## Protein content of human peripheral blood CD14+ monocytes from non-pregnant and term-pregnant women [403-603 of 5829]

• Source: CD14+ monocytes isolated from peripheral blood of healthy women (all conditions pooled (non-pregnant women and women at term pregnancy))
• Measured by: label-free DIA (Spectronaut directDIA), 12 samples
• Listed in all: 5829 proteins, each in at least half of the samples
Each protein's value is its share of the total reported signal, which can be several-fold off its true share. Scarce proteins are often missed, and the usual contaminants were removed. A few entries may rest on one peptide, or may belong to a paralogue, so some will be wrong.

• CCT7, T-complex protein 1 subunit eta [Q99832]; 0.029%
• AP2B1, AP-2 complex subunit beta [P63010]; 0.029%
• MYCBP2, E3 ubiquitin-protein ligase MYCBP2 [O75592]; 0.029%
• BST1, ADP-ribosyl cyclase/cyclic ADP-ribose hydrolase 2 [Q10588]; 0.029%
• NAPA, Alpha-soluble NSF attachment protein [P54920]; 0.029%
• ANXA7, Annexin A7 [P20073]; 0.029%
• TSPO, Translocator protein [P30536]; 0.029%
• CAST, Calpain inhibitor [A0A6Q8PGN6]; 0.029%
• NUP210, Nuclear pore membrane glycoprotein 210 [Q8TEM1]; 0.028%
• S100A10, Protein S100-A10 [P60903]; 0.028%
• F13A1, Coagulation factor XIII A chain [P00488]; 0.028%
• VDAC3, Non-selective voltage-gated ion channel VDAC3 [Q9Y277]; 0.028%
• STXBP2, Syntaxin-binding protein 2 [Q15833]; 0.028%
• UBE2L3, Ubiquitin-conjugating enzyme E2 L3 [P68036]; 0.028%
• AHCY, Adenosylhomocysteinase [P23526]; 0.028%
• NPEPPS, Puromycin-sensitive aminopeptidase [P55786]; 0.028%
• ATP5PD, ATP synthase peripheral stalk subunit d, mitochondrial [O75947]; 0.028%
• CYB5R3, NADH-cytochrome b5 reductase 3 [P00387]; 0.028%
• H2AC21, Histone H2A type 2-B [Q8IUE6]; 0.028%
• DEK, Protein DEK [P35659]; 0.028%
• DDX17, Probable ATP-dependent RNA helicase DDX17 [Q92841]; 0.028%
• MYO1G, Unconventional myosin-Ig [B0I1T2]; 0.027%
• RAB5C, Ras-related protein Rab-5C [P51148]; 0.027%
• MTHFD1, C-1-tetrahydrofolate synthase, cytoplasmic [P11586]; 0.027%
• YWHAG, 14-3-3 protein gamma [P61981]; 0.027%
• RPS16, Small ribosomal subunit protein uS9 [P62249]; 0.027%
• ESD, S-formylglutathione hydrolase [P10768]; 0.027%
• ICAM3, Intercellular adhesion molecule 3 [P32942]; 0.027%
• IFI16, Gamma-interferon-inducible protein 16 [Q16666]; 0.027%
• CSK, Tyrosine-protein kinase CSK [P41240]; 0.027%
• SLC25A24, Mitochondrial adenyl nucleotide antiporter SLC25A24 [Q6NUK1]; 0.027%
• PRKCD, Protein kinase C delta type [Q05655]; 0.027%
• EIF3L, Eukaryotic translation initiation factor 3 subunit L [Q9Y262]; 0.027%
• CR1, Complement receptor type 1 [P17927]; 0.027%
• CS, Citrate synthase, mitochondrial [O75390]; 0.027%
• MED24, Mediator of RNA polymerase II transcription subunit 24 [O75448]; 0.027%
• ST13, Hsc70-interacting protein [P50502]; 0.027%
• LRPPRC, Leucine-rich PPR motif-containing protein, mitochondrial [P42704]; 0.027%
• PSMD2, 26S proteasome non-ATPase regulatory subunit 2 [Q13200]; 0.027%
• SF3B1, Splicing factor 3B subunit 1 [O75533]; 0.026%
• ADA2, Adenosine deaminase 2 [Q9NZK5]; 0.026%
• THBS1, Thrombospondin-1 [P07996]; 0.026%
• PRKAR1A, cAMP-dependent protein kinase type I-alpha regulatory subunit [P10644]; 0.026%
• CCT3, T-complex protein 1 subunit gamma [P49368]; 0.026%
• NNT, NAD(P) transhydrogenase, mitochondrial [Q13423]; 0.026%
• PSMA2, Proteasome subunit alpha type-2 [P25787]; 0.026%
• MT-CO2, Cytochrome c oxidase subunit 2 [P00403]; 0.026%
• RBMX, RNA-binding motif protein, X chromosome [P38159]; 0.026%
• CAND1, Cullin-associated NEDD8-dissociated protein 1 [Q86VP6]; 0.026%
• RPL30, Large ribosomal subunit protein eL30 [P62888]; 0.026%
• PSMA3, Proteasome subunit alpha type-3 [P25788]; 0.026%
• IGF2R, Cation-independent mannose-6-phosphate receptor [P11717]; 0.026%
• ARHGAP25, Rho GTPase-activating protein 25 [P42331]; 0.026%
• FLII, Protein flightless-1 homolog [Q13045]; 0.025%
• IGHG1, Immunoglobulin heavy constant gamma 1 [P01857]; 0.025%
• LMNB2, Lamin-B2 [Q03252]; 0.025%
• HCK, Tyrosine-protein kinase [H0Y3C5]; 0.025%
• PECAM1, Platelet endothelial cell adhesion molecule [P16284]; 0.025%
• COPB2, Coatomer subunit beta' [P35606]; 0.025%
• MANF, Mesencephalic astrocyte-derived neurotrophic factor [P55145]; 0.025%
• GSTK1, Glutathione S-transferase kappa 1 [Q9Y2Q3]; 0.025%
• SULT1A1, Sulfotransferase 1A1 [P50225]; 0.025%
• RPS18, Small ribosomal subunit protein uS13 [P62269]; 0.025%
• NARS1, Asparagine--tRNA ligase, cytoplasmic [O43776]; 0.025%
• TWF2, Twinfilin-2 [Q6IBS0]; 0.025%
• APMAP, Adipocyte plasma membrane-associated protein [Q9HDC9]; 0.025%
• AP1M1, AP-1 complex subunit mu-1 [Q9BXS5]; 0.025%
• ERP44, Endoplasmic reticulum resident protein 44 [Q9BS26]; 0.025%
• GNS, N-acetylglucosamine-6-sulfatase [P15586]; 0.025%
• PEBP1, Phosphatidylethanolamine-binding protein 1 [P30086]; 0.025%
• FBP1, Fructose-1,6-bisphosphatase 1 [P09467]; 0.025%
• NHERF1, Na(+)/H(+) exchange regulatory cofactor NHE-RF1 [O14745]; 0.025%
• APRT, Adenine phosphoribosyltransferase [P07741]; 0.025%
• RPL7, Large ribosomal subunit protein uL30 [P18124]; 0.024%
• ASAH1, Acid ceramidase [Q13510]; 0.024%
• CD44, CD44 antigen [P16070]; 0.024%
• SRP54, Signal recognition particle subunit SRP54 [P61011]; 0.024%
• DES, Desmin [P17661]; 0.024%
• DNM2, Dynamin-2 [P50570]; 0.024%
• ITGA2B, Integrin alpha-IIb [P08514]; 0.024%
• ALDH1A1, Aldehyde dehydrogenase 1A1 [P00352]; 0.024%
• PFKL, ATP-dependent 6-phosphofructokinase, liver type [P17858]; 0.024%
• COX6C, Cytochrome c oxidase subunit 6C [P09669]; 0.024%
• TUFM, Elongation factor Tu, mitochondrial [P49411]; 0.024%
• TOP1, DNA topoisomerase 1 [P11387]; 0.024%
• GOT2, Aspartate aminotransferase, mitochondrial [P00505]; 0.024%
• SMC1A, Structural maintenance of chromosomes protein 1A [Q14683]; 0.024%
• VARS1, Valine--tRNA ligase [P26640]; 0.024%
• NIPSNAP3A, Protein NipSnap homolog 3A [Q9UFN0]; 0.024%
• SERPINB9, Serpin B9 [P50453]; 0.024%
• AP1B1, AP-1 complex subunit beta-1 [Q10567]; 0.024%
• ANP32B, Acidic leucine-rich nuclear phosphoprotein 32 family member B [Q92688]; 0.024%
• EEF1B2, Elongation factor 1-beta [P24534]; 0.024%
• PRAM1, PML-RARA-regulated adapter molecule 1 [Q96QH2]; 0.024%
• RBBP7, Histone-binding protein RBBP7 [Q16576]; 0.024%
• TMSB10, Thymosin beta-10 [P63313]; 0.023%
• SMC3, Structural maintenance of chromosomes protein 3 [Q9UQE7]; 0.023%
• HNRNPUL1, Heterogeneous nuclear ribonucleoprotein U-like protein 1 [Q9BUJ2]; 0.023%
• USP5, Ubiquitin carboxyl-terminal hydrolase 5 [P45974]; 0.023%
• DARS1, Aspartate--tRNA ligase, cytoplasmic [P14868]; 0.023%
• OSTF1, Osteoclast-stimulating factor 1 [Q92882]; 0.023%
• PSMC3, 26S proteasome regulatory subunit 6A [R4GNH3]; 0.023%
• TPP2, Tripeptidyl-peptidase 2 [P29144]; 0.023%
• UBE2I, SUMO-conjugating enzyme UBC9 [P63279]; 0.023%
• HP1BP3, Heterochromatin protein 1-binding protein 3 [Q5SSJ5]; 0.023%
• PLIN3, Perilipin-3 [O60664]; 0.023%
• VPS13C, Intermembrane lipid transfer protein VPS13C [Q709C8]; 0.023%
• ARAP1, Arf-GAP with Rho-GAP domain, ANK repeat and PH domain-containing protein 1 [Q96P48]; 0.023%
• GPD2, Glycerol-3-phosphate dehydrogenase, mitochondrial [P43304]; 0.023%
• UQCRC2, Cytochrome b-c1 complex subunit 2, mitochondrial [P22695]; 0.023%
• SUPT16H, FACT complex subunit SPT16 [Q9Y5B9]; 0.023%
• ALOX5, Polyunsaturated fatty acid 5-lipoxygenase [P09917]; 0.023%
• VDAC2, Non-selective voltage-gated ion channel VDAC2 [P45880]; 0.023%
• TMED10, Transmembrane emp24 domain-containing protein 10 [P49755]; 0.023%
• AP2A1, AP-2 complex subunit alpha-1 [O95782]; 0.023%
• XPO1, Exportin-1 [O14980]; 0.022%
• ATP5MG, ATP synthase F(0) complex subunit g, mitochondrial [O75964]; 0.022%
• MAPRE1, Microtubule-associated protein RP/EB family member 1 [Q15691]; 0.022%
• LAMP1, Lysosome-associated membrane glycoprotein 1 [P11279]; 0.022%
• VAT1, Synaptic vesicle membrane protein VAT-1 homolog [Q99536]; 0.022%
• PSMB8, Proteasome subunit beta type-8 [P28062]; 0.022%
• SDHA, Succinate dehydrogenase [ubiquinone] flavoprotein subunit, mitochondrial [P31040]; 0.022%
• PGLS, 6-phosphogluconolactonase [O95336]; 0.022%
• OGDH, 2-oxoglutarate dehydrogenase complex component E1 [Q02218]; 0.022%
• SRSF2, Serine/arginine-rich splicing factor 2 [Q01130]; 0.022%
• FCSK, L-fucose kinase [Q8N0W3]; 0.022%
• CPT1A, Carnitine O-palmitoyltransferase 1, liver isoform [P50416]; 0.022%
• RPSA, Small ribosomal subunit protein uS2 [P08865]; 0.022%
• WIPF1, WAS/WASL-interacting protein family member 1 [O43516]; 0.022%
• PEDS1-UBE2V1, HCG2044781 [I3L0A0]; 0.022%
• SIRPB1, Signal-regulatory protein beta-1 isoform 3 [Q5TFQ8]; 0.022%
• LYN, Tyrosine-protein kinase Lyn [P07948]; 0.022%
• TMOD3, Tropomodulin-3 [Q9NYL9]; 0.022%
• CEPT1, Choline/ethanolaminephosphotransferase 1 [Q9Y6K0]; 0.022%
• DOCK8, Dedicator of cytokinesis protein 8 [Q8NF50]; 0.022%
• STT3A, Dolichyl-diphosphooligosaccharide--protein glycosyltransferase subunit STT3A [P46977]; 0.022%
• CBX3, Chromobox protein homolog 3 [Q13185]; 0.022%
• AKR1B1, Aldo-keto reductase family 1 member B1 [P15121]; 0.022%
• ATIC, Bifunctional purine biosynthesis protein ATIC [P31939]; 0.022%
• SYNE3, Nesprin-3 [Q6ZMZ3]; 0.022%
• DSP, Desmoplakin [P15924]; 0.022%
• ERO1A, ERO1-like protein alpha [Q96HE7]; 0.021%
• USP7, Ubiquitin carboxyl-terminal hydrolase 7 [Q93009]; 0.021%
• GBP1, Guanylate-binding protein 1 [P32455]; 0.021%
• PPP1CC, Serine/threonine-protein phosphatase PP1-gamma catalytic subunit [P36873]; 0.021%
• HM13, Signal peptide peptidase [Q8TCT9]; 0.021%
• HPRT1, Hypoxanthine-guanine phosphoribosyltransferase [P00492]; 0.021%
• HLA-C, HLA class I histocompatibility antigen, C alpha chain [P10321]; 0.021%
• NSF, Vesicle-fusing ATPase [P46459]; 0.021%
• UNC13D, Protein unc-13 homolog D [Q70J99]; 0.021%
• PPP2R1A, Serine/threonine-protein phosphatase 2A 65 kDa regulatory subunit A alpha isoform [P30153]; 0.021%
• IMMT, MICOS complex subunit MIC60 [Q16891]; 0.021%
• SRSF7, Serine/arginine-rich splicing factor 7 [Q16629]; 0.021%
• EEF1D, Elongation factor 1-delta [P29692]; 0.021%
• PSMD3, 26S proteasome non-ATPase regulatory subunit 3 [O43242]; 0.021%
• YARS1, Tyrosine--tRNA ligase, cytoplasmic [P54577]; 0.021%
• PRPF19, Pre-mRNA-processing factor 19 [Q9UMS4]; 0.021%
• BANF1, Barrier-to-autointegration factor [O75531]; 0.021%
• HYOU1, Hypoxia up-regulated protein 1 [Q9Y4L1]; 0.021%
• CSE1L, Exportin-2 [P55060]; 0.021%
• HLA-A, HLA class I histocompatibility antigen, A alpha chain [P04439]; 0.021%
• DLD, Dihydrolipoyl dehydrogenase, mitochondrial [P09622]; 0.021%
• UQCRB, Cytochrome b-c1 complex subunit 7 [P14927]; 0.021%
• TXNDC5, Thioredoxin domain-containing protein 5 [Q8NBS9]; 0.021%
• ATL3, Atlastin-3 [Q6DD88]; 0.021%
• CCT6A, T-complex protein 1 subunit zeta [P40227]; 0.021%
• SRSF3, Serine/arginine-rich splicing factor 3 [P84103]; 0.021%
• LBR, Delta(14)-sterol reductase LBR [Q14739]; 0.021%
• ADH5, Alcohol dehydrogenase class-3 [P11766]; 0.021%
• HNRNPF, Heterogeneous nuclear ribonucleoprotein F [P52597]; 0.02%
• PSMB3, Proteasome subunit beta type-3 [P49720]; 0.02%
• COPB1, Coatomer subunit beta [P53618]; 0.02%
• CCT4, T-complex protein 1 subunit delta [P50991]; 0.02%
• PHB1, Prohibitin 1 [P35232]; 0.02%
• UPF2, Regulator of nonsense transcripts 2 [Q9HAU5]; 0.02%
• COX5B, Cytochrome c oxidase subunit 5B, mitochondrial [P10606]; 0.02%
• B2M, Beta-2-microglobulin [H0YLF3]; 0.02%
• ANP32E, Acidic leucine-rich nuclear phosphoprotein 32 family member E [Q9BTT0]; 0.02%
• EHD4, EH domain-containing protein 4 [Q9H223]; 0.02%
• TBCA, Tubulin-specific chaperone A [O75347]; 0.02%
• KARS1, Lysine--tRNA ligase [Q15046]; 0.019%
• TPR, Nucleoprotein TPR [P12270]; 0.019%
• KIF5B, Kinesin-1 heavy chain [P33176]; 0.019%
• ACTA1, Actin, alpha skeletal muscle [P68133]; 0.019%
• PSMD11, 26S proteasome non-ATPase regulatory subunit 11 [O00231]; 0.019%
• RALY, RNA-binding protein Raly [Q9UKM9]; 0.019%
• PSMA5, Proteasome subunit alpha type-5 [P28066]; 0.019%
• EIF3E, Eukaryotic translation initiation factor 3 subunit E [P60228]; 0.019%
• TRIM25, E3 ubiquitin/ISG15 ligase TRIM25 [Q14258]; 0.019%
• INPP5D, Phosphatidylinositol 3,4,5-trisphosphate 5-phosphatase 1 [Q92835]; 0.019%
• KHDRBS1, KH domain-containing, RNA-binding, signal transduction-associated protein 1 [Q07666]; 0.019%
• SEC31A, Protein transport protein Sec31A [O94979]; 0.019%
• SUN2, SUN domain-containing protein 2 [Q9UH99]; 0.019%
• RAB14, Ras-related protein Rab-14 [P61106]; 0.019%
• SEPTIN2, Septin-2 [Q15019]; 0.019%
• OTUB1, Ubiquitin thioesterase OTUB1 [Q96FW1]; 0.019%
• FKBP5, Peptidyl-prolyl cis-trans isomerase FKBP5 [Q13451]; 0.019%
• USO1, General vesicular transport factor p115 [O60763]; 0.019%
• TOP2B, DNA topoisomerase 2-beta [Q02880]; 0.019%
• APBB1IP, Amyloid beta A4 precursor protein-binding family B member 1-interacting protein [Q7Z5R6]; 0.019%
• MGST3, Glutathione S-transferase 3, mitochondrial [O14880]; 0.019%